# Danio rerio rab6a (RAB6A, member RAS oncogene family)

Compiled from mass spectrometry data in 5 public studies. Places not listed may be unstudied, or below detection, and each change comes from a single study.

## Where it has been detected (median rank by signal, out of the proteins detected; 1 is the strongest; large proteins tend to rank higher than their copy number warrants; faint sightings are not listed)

• atrium [rank 1100 of 5300 (1 study)]
• ventricle [rank 1200 of 5000 (1 study)]
• embryo [rank 1500 of 3800 (1 study)]
• liver [rank 2400 of 5200 (1 study)]
• larval trunk [rank 3000 of 5700 (1 study)]
• PAC2 cells [rank 3700 of 6400 (1 study)]